## FAHD2A (Oxaloacetate tautomerase FAHD2A, mitochondrial) in Bos taurus

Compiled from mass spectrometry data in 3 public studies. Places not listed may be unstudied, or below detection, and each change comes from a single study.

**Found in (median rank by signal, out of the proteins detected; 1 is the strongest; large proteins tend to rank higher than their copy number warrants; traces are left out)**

- kidney	no. 110 of 5200 (1 study)
- sperm	no. 610 of 1400 (1 study)
- blastocyst	no. 1600 of 2300 (1 study)